GH26960p (Porin2) in Drosophila melanogaster [Q9VKP2]

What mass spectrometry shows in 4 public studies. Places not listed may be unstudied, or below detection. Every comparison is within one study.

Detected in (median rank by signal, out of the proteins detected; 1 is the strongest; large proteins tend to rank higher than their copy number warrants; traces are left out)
* testis  no. 180 of 5700 (1 study)
* whole body  no. 430 of 4300 (2 studies, 160 to 700)

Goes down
* P. entomophila infection (16 h) vs uninfected, in dissected guts of adult female Drosophila melanogaster: 1.6× (n=5)